**MYL12A (Myosin light chain 12A) in Felis catus [A0A337S230]**

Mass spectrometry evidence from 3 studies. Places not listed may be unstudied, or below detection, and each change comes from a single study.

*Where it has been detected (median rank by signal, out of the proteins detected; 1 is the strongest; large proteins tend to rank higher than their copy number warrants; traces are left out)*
- oocytes [#400 of 3200 (1 study)]
- connective tissue [#310 of 1800 (1 study)]
- skeletal muscle [#800 of 2100 (1 study)]
- blood serum [#960 of 1600 (1 study)]